## RPL3-B2, Ribosomal protein L3-B2, Triticum aestivum

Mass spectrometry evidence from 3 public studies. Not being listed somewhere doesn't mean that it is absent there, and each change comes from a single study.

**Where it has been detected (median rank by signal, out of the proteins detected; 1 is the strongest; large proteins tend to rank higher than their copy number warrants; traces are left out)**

root  #44 of 6100 (1 study)
yeast bread (Triticum aestivum with Saccharomyces cerevisiae)  #580 of 1400 (1 study)
leaf  #1800 of 4100 (1 study)

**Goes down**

leaves of hydroponically grown wheat seedlings (cultivar Leningradskaya 6) | drought (20% PEG-6000, 8 days) vs control | 1.7-fold (n=3)